Title: TG 13:0_14:0_16:1

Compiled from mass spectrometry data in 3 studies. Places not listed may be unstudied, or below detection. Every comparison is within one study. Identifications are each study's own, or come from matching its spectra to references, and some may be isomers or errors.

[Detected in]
- Angus cells (Canis lupus familiaris) — 1 study
- C2 cells (Canis lupus familiaris) — 1 study
- CMT27 cells (Canis lupus familiaris) — 1 study
- skeletal muscle (Danio rerio) — 1 study
- head (Drosophila melanogaster) — 1 study